Title: LOC101904481 Uncharacterized protein, Bos taurus

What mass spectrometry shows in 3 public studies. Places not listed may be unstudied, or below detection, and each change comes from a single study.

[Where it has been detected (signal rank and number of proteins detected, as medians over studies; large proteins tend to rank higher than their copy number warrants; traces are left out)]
testis — no. 340 of 4400 (1 study)
MDBK cells — no. 1100 of 3100 (1 study)
MDBK cells (Bos taurus with Caprine alphaherpesvirus 1) — no. 1200 of 3100 (1 study)
anterior pituitary — no. 1300 of 3800 (1 study)